== Neuronal tyrosine-phosphorylated phosphoinositide-3-kinase adapter 1 (NYAP1), Homo sapiens ==

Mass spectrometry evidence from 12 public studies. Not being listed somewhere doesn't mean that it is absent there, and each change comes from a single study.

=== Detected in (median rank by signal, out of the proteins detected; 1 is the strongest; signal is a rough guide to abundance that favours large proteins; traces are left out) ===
- LGG275 astrocytoma cells  no. 2200 of 5300 (1 study)
- prefrontal cortex  no. 3400 of 8500 (1 study)
- MM.1S cells  no. 3200 of 5400 (1 study)
- prostate cancer cells  no. 4400 of 9600 (1 study)
- cortical organoids  no. 3600 of 6100 (1 study)
- hippocampus  no. 3700 of 5300 (1 study)
- white matter  no. 4600 of 6900 (1 study)

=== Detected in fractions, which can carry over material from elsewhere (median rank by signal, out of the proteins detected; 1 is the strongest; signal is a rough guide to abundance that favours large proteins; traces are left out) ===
- angular gyrus, sarkosyl-insoluble fraction  no. 800 of 7500 (1 study)

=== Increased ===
- 10-week cortical organoids differentiated from human induced pluripotent stem cells vs human induced pluripotent stem cells (UCLiOO017-A-1 line) | cortical organoids (IDMA medium) vs undifferentiated iPSCs | quantified only in IDMA organoid (n=3)
- human neural stem cells differentiated in culture for 14 days vs human neural stem cells in culture | 14 days of differentiation (PBS) vs undifferentiated | quantified only in PBS (n=3)
- human hiPSC-derived Ngn2-induced neurons vs human hiPSCs | Ngn2-induced neurons (18 days) vs hiPSCs | 21-fold (n=2)
- human iPSC-derived cells carrying doxycycline-inducible NGN2, cultured feeder-free | day 14 of neuronal induction vs undifferentiated iPSCs | quantified only in Day 14 neurons (n=3)
- human KOLF2.1J iPSCs differentiated into neurons in culture | day 3 of neuronal differentiation vs undifferentiated iPSCs | quantified only in day 3 (n=5)
- human KOLF2.1J iPSCs differentiated into neurons in culture | day 7 of neuronal differentiation vs undifferentiated iPSCs | quantified only in day 7 (n=5)
- human KOLF2.1J iPSCs differentiated into neurons in culture | day 10 of neuronal differentiation vs undifferentiated iPSCs | quantified only in day 10 (n=5)
- human KOLF2.1J iPSCs differentiated into neurons in culture | day 14 of neuronal differentiation vs undifferentiated iPSCs | quantified only in day 14 (n=5); this study has 2 more such comparisons